Mus musculus Srd5a3 Polyprenal reductase

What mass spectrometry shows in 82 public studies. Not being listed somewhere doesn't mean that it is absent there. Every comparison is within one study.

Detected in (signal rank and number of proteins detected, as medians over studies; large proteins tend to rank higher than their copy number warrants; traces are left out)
liver-recruited macrophages  rank 430 of 4600 (1 study)
blood myeloid cells  rank 1100 of 6000 (1 study)
brain endothelial cells  rank 2900 of 7200 (1 study)
microglia  rank 3000 of 7000 (5 studies, 2000 to 5900)
spinal cord macrophages  rank 3300 of 8400 (1 study)
dorsal root ganglion  rank 3400 of 8800 (2 studies, 2900 to 3900)
peritoneal macrophages  rank 3100 of 6800 (1 study)
gastric epithelial cells  rank 2500 of 4400 (1 study)
alveolar macrophages  rank 2400 of 4000 (1 study)
gonadal white adipocytes  rank 3300 of 7600 (1 study)
naive CD4+ T cells  rank 2600 of 4500 (1 study)
cytotoxic T cells  rank 3200 of 6800 (2 studies, 2900 to 3400)
bEnd.3 cells  rank 2800 of 5300 (2 studies, 2000 to 3700)
subcutaneous adipose tissue  rank 3600 of 8700 (1 study)
cultured microglia  rank 3300 of 7000 (1 study)
visceral adipose tissue  rank 3800 of 8700 (1 study)
bone marrow-derived macrophages  rank 3300 of 6300 (4 studies, 3200 to 4400)
lung  rank 3900 of 8400 (5 studies, 2600 to 5700)
pancreatic islets  rank 3900 of 8500 (2 studies, 2500 to 5400)
thoracic aorta  rank 3800 of 7900 (1 study)
C2C12 cells  rank 3700 of 7200 (1 study)
peritoneal mast cells  rank 3000 of 4700 (1 study)
cardiomyocytes  rank 3300 of 5500 (1 study)
CD8+ T cells  rank 3800 of 7100 (3 studies, 2900 to 5000)
spleen  rank 4100 of 8100 (5 studies, 1400 to 4600)
hepatocytes  rank 3800 of 7100 (2 studies, 3500 to 4100)
colon  rank 4400 of 8800 (3 studies, 4200 to 5200)
hippocampal neurons  rank 4200 of 8000 (1 study)
colon epithelial cells  rank 4200 of 7700 (1 study)
kidney  rank 4000 of 6700 (4 studies, 2900 to 6300)
liver  rank 4400 of 7300 (10 studies, middle half 3800 to 4800)
B cells  rank 4100 of 6000 (1 study)
brown adipose tissue  rank 4700 of 7900 (1 study)
Th17 cells  rank 4100 of 6000 (1 study)
embryonic fibroblasts  rank 4800 of 8300 (4 studies, 4600 to 6000)
liver sinusoidal endothelial cells  rank 4400 of 6500 (1 study)
ovary  rank 5000 of 7900 (1 study)
BV-2 cells  rank 5200 of 8100 (1 study)
IMG microglial cells  rank 5200 of 8100 (1 study)
spinal cord stem cell cultures  rank 5100 of 7700 (1 study)
cerebral cortex  rank 5400 of 8600 (1 study)
hippocampus  rank 5700 of 8400 (1 study)

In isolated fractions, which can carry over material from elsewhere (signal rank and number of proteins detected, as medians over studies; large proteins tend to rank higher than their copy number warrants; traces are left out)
bone marrow, membranes  rank 1900 of 8500 (1 study)

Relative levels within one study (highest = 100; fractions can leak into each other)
microglia 100, cultured microglia 72, BV-2 cells 28

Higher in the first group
rapamycin vs no rapamycin, both with anti-IgM + anti-CD40 + IL-4 [primary B cells from mouse lymph nodes, activated in culture]: 2× (n=3)
Compound 27 Elovl1 inhibitor (7 days) vs vehicle [membrane fraction of bone marrow cells from INR leukemic mice co-cultured with bone marrow endothelial cells]: 2.1× (n=3)
Ctu1 knockout vs control, both with 50 nM rapamycin [mouse EPP2 pancreatic cancer cells with doxycycline-induced Cas9]: 1.7× (n=5)
Elp3 knockout vs control, both with 50 nM rapamycin [mouse EPP2 pancreatic cancer cells with doxycycline-induced Cas9]: 1.6× (n=5)
50 nM rapamycin (40 h) vs DMSO in Ctu1 knockout cells [mouse EPP2 pancreatic cancer cells with doxycycline-induced Cas9]: 2.1× (n=5)
50 nM rapamycin (40 h) vs DMSO in Elp3 knockout cells [mouse EPP2 pancreatic cancer cells with doxycycline-induced Cas9]: 1.7× (n=5)
day 4 neutrophils vs day 0 progenitors, control cells [neutrophils differentiated from mouse Hoxb8 cells for 4 days vs mouse Hoxb8 cell-derived progenitors, before differentiation]: 2× (n=3)
CCl4 vs olive oil control [liver of male C57BL/6 mice]: 1.3× (n=3)
hepatocyte-specific Atg7 knockout vs control [cytoplasmic fraction of livers from 3-month-old C57BL/6 mice]: 9×
C26 tumour-bearing cachexia vs PBS control, both vehicle-treated [liver of adult male CD2F1 mice]: quantified only in cachexia vehicle (n=4)
bleomycin vs saline, in Vcan heterozygous mice [lung tissue of mice]: 1.7× (n=3)
4 weeks vs 1 week of age [spleen of C57BL/6J mice]: 1.7× (n=10)

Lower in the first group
activated vs naive [primary B cells from mouse lymph nodes]: 1.5× (n=3)
LPS and IL-4 (24 h) vs naive [CD19+ B cells sorted from lymph nodes of adult C57BL/6 mice]: 1.8× (n=3)
TLR9 ligand added vs none, in wild-type B cells stimulated with anti-IgM and anti-CD40 [splenic CD23+ B cells from mice, purified and stimulated in vitro]: 1.7× (n=4)
TLR9 ligand added vs none, in Rock1 knockout B cells stimulated with anti-IgM and anti-CD40 [splenic CD23+ B cells from mice, purified and stimulated in vitro]: 1.7× (n=4)
anti-CD40 + IL-4 (40 h) vs naive [B cells purified from lymph nodes of adult C57BL/6 mice]: 2.2× (n=3)
anti-IgM (40 h) vs naive [B cells purified from lymph nodes of adult C57BL/6 mice]: 3× (n=3)
anti-IgM + anti-CD40 (40 h) vs naive [B cells purified from lymph nodes of adult C57BL/6 mice]: 3.5× (n=3)
anti-IgM + anti-CD40 + IL-4 (40 h) vs naive [B cells purified from lymph nodes of adult C57BL/6 mice]: 4.1× (n=3)
anti-IgM + IL-4 (40 h) vs naive [B cells purified from lymph nodes of adult C57BL/6 mice]: 2.6× (n=3)
Candida albicans infection (5 days) vs PBS injection [flow-sorted bone marrow neutrophils of adult mice]: 4.6× (n=3)
CD3/CD28 stimulation for 48 h vs not stimulated, Foxk1 knockout [CD8+ T cells from wild-type mice]: 1.6× (n=4)
48 h of epiblast-like cell induction vs untreated [mouse embryonic stem cells (E14TG2a) differentiated towards epiblast-like cells]: 2.7× (n=4)
72 h of epiblast-like cell induction vs untreated [mouse embryonic stem cells (E14TG2a) differentiated towards epiblast-like cells]: 2.4× (n=4)
NPLC0393 vs no NPLC0393, both with CCl4 [liver of male C57BL/6 mice]: 1.4× (n=3)
cold (5 °C) vs thermoneutral (30 °C), 3 weeks [liver of male C57BL/6J mice]: 1.6× (n=8)
low arginine vs normal arginine medium, both with DMSO [mouse MBEC4 brain microvascular endothelial cells]: 1.8× (n=3)
low arginine vs normal arginine medium, both with GCN2iB [mouse MBEC4 brain microvascular endothelial cells]: 1.5× (n=3)

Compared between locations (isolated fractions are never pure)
brain capillary fraction vs whole brain lysate [Mus musculus]: 4.3× higher (n=4)